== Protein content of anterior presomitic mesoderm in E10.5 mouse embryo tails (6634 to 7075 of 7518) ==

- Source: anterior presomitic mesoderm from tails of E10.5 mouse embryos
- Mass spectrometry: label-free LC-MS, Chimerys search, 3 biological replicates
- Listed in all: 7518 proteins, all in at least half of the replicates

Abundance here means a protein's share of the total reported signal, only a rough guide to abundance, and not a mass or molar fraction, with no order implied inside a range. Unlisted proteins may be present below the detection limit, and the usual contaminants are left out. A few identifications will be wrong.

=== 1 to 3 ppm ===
- 1110065P20Rik
- Abcc4
- Acad12
- Adam9
- Adat3
- Adck1
- Aggf1
- Alg1
- Ankrd27
- Aplf
- Arhgap42
- Arhgef39
- Arhgef5
- Atn1
- Axin1
- B9d2
- Bloc1s1
- Bmpr2
- Btbd9
- C1galt1
- C2cd5
- Casd1
- Cby1
- Cdc42ep1
- Cers2
- Chchd7
- Cldn9
- Cntrl
- Commd4
- Cplx2
- Crym
- D17H6S56E-5
- Dcxr
- Dennd1a
- Dhdh
- Dnlz
- Dock4
- Dync2i2
- E2f3
- Efnb3
- Elovl1
- Elovl5
- Eme1
- Ephb3
- Exoc6
- Ext1
- Fancg
- Fbxl15
- Fbxo42
- Fbxo45
- Fez2
- Fgf17
- Gatc
- Gemin8
- Gfra3
- Gpr89
- Grhl2
- Gtpbp8
- Hint3
- Hlcs
- Hoxd10
- Ilrun
- Ilvbl
- Inpp5a
- Ints6l
- Irx1
- Itprip
- Kat6a
- Kbtbd7
- Kif21a
- Kmt5b
- Laptm4a
- Lipt2
- Lpar2
- Man2a2
- Mapkapk5
- Mapkbp1
- Marchf6
- Maskbp3
- Mfap4
- Mgmt
- Mindy1
- mKIAA1042
- Mnt
- Msl2
- Mtss1
- Mus81
- Nbr1
- Ncald
- ND2
- Nfatc2
- Nfkbib
- Nicn1
- Noct
- Nprl3
- Nudt7
- Ogg1
- Olfml3
- OTTMUSPWKG00059374
- Pabir1
- Pet100
- Pex10
- Pex7
- Pgap1
- Phlda3
- Plcd1
- Plgrkt
- Prdm15
- Prkca
- Prorp
- Mitochondrial protein C2orf69 homolog (Q9D9H8)
- Rab33b
- Rhbdd2
- Rin2
- Ring1
- Rnf185
- Rtl8c
- Rttn
- S100g
- Sc5d
- Scrn3
- Senp2
- Serinc3
- Serpinb9
- Slc20a2
- Slc25a31
- Slc30a5
- Slc9a3r2
- Smim8
- Snapc3
- Sox11
- Spata5l1
- Spg11
- Spink1
- Sptbn4
- Srl
- Sugp2
- Supt20
- Tab3
- Tbc1d22b
- Tbc1d23
- Tenm3
- Tmem164
- Tns1
- Traf7
- Trim36
- Tspan3
- Ttc17
- Tubb1
- Txnip
- Txnl4b
- Ube2b
- Ube2j1
- Ube2j2
- Ubxn2b
- Ugcg
- Uimc1
- Uqcc4
- Uvrag
- Vti1a
- Vwf
- Wdr13
- Wtip
- Zbtb9
- Zfp87
- Zftraf1
- Zhx1
- Znf652

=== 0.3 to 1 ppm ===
- Abhd4
- Agpat3
- Alas2
- Alg9
- Alkbh3
- Anpep
- Apcdd1
- Arhgap29
- Asap3
- Asxl1
- Atp13a3
- Atp4a
- Atp9a
- Atxn1l
- AW146154
- B4galt3
- B4galt7
- Bbip1
- Bcl7b
- Bet1l
- Bloc1s3
- Bmi1
- Bmp2k
- C9orf72
- Capn15
- Card19
- Castor2
- Ccdc32
- Cd38
- Cd44
- Cdc25c
- Cdin1
- Cdkn1b
- Cdyl2
- Cenpi
- Cenps
- Cep152
- Cep63
- Cep89
- Chpf
- Clk1
- Clk4
- Cln5
- Clu
- COA4
- Col2a1
- Col5a2
- Colgalt2
- Copz2
- Cox16
- Cpped1
- Csnk1g2
- D030056L22Rik
- D3Ertd751e
- Daam2
- Dclk1
- Decr2
- Depdc5
- Dgke
- Dhtkd1
- Dipk2a
- Dok1
- Dpagt1
- Dpf1
- Dpp7
- Dpy19l3
- Dstyk
- Ehd3
- Ehhadh
- Enpp3
- Fam104a
- Fam117a
- Fbxl6
- Fdx2
- Fem1c
- Fhdc1
- Fkrp
- Fli1
- Foxo1
- G6pc3
- Gas8
- Gen1
- Glmp
- Gm11639
- Gna12
- Gpatch2
- Gtf2ird1
- H2-K1
- Heca
- Hgsnat
- Homez
- Hrob
- Hus1
- Ifrd1
- Ift20
- Ikzf5
- Ing1
- Insrr
- Ireb2
- Itgb1bp1
- Jak2
- Kat2a
- Katnal1
- Kbtbd8
- Klhl20
- Lmf1
- Lpl
- Lrr1
- Lrrc8c
- Lysmd2
- Mafb
- Maff
- Maml1
- Map3k1
- Mast4
- Mbnl3
- Mcc
- Med21
- Megf6
- Mettl21A
- Micall2
- Mif4gd
- mKIAA0038
- Mkrn1
- Mmab
- Mrnip
- Msl3
- Mtcl3
- Mterf3
- Mtfr1
- Mthfsl
- Mtmr6
- Mylk
- Myo1d
- Mysm1
- Mzt1
- N4bp2l2
- Nagk
- Nap1l5
- Ndst1
- Nectin1
- Nefl
- Nemp1
- Nfatc3
- Ngly1
- Nkx3-1
- Npat
- Nr2c2ap
- Oaf
- Oma1
- Otub2
- P3h2
- Pacc1
- Pacrgl
- Pex26
- Pgam2
- Phactr2
- Phf20l1
- Phka1
- Phyh
- Pi4k2b
- Pigq
- Pigu
- Pik3ap1
- Pik3cb
- Pla2g7
- Plcl2
- Pmm1
- Pot1b
- Ppm1l
- Ppp1r35
- Pptc7
- Pten
- Pyroxd1
- UPF0729 protein C18orf32 homolog (Q91WE4)
- UPF0538 protein C2orf76 homolog (Q9CRW3)
- Rab11fip3
- Rab27a
- Rap2a
- Rbm18
- Rdh10
- Recql4
- Retreg2
- Rhbdf1
- Rnf138
- Rnf187
- Rnf41
- Rnft1
- Rps6ka6
- Rps6kc1
- Rufy2
- Sat2
- Scai
- Scara3
- Scube3
- Secisbp2
- Senp5
- Serinc5
- Sfrp1
- Sgk3
- Sh3bp5l
- Shank3
- Sirpa
- Slc25a23
- Slc25a32
- Slc27a1
- Slc29a1
- Slc7a7
- Slc9a8
- Snx8
- Sorl1
- Sox3
- Spag1
- Sppl3
- Ssbp2
- Stk16
- Suox
- Syk
- Taf1a
- Taf1c
- Tanc2
- Tatdn2
- Tbc1d7
- Tbc1d9
- Tceal8
- Tead3
- Tecpr1
- Tfdp2
- Thnsl2
- Thsd4
- Timm22
- Tinagl1
- Tm2d2
- Tm7sf2
- Tmem126b
- Tmem129
- Tmem160
- Tmem259
- Tmem35a
- Tmem47
- Tmlhe
- Tnrc6c
- Tomm40l
- Trappc10
- Trim62
- Tspyl1
- Ttc7b
- Ttpal
- Tvp23b
- Tyw5
- Usp45
- Usp54
- Usp6nl
- Vangl1
- Vgll4
- Wdr47
- Wipi1
- Wnt3
- Xylt2
- Yae1d1
- Yju2b
- Zbtb21
- Zc3h3
- Zcchc17
- Zfp346
- Zfp462
- Zfp60
- Zfp930
- Zfp947
- Zfpm1
- Znf507
- Znf800
- Zranb3
- Zrsr1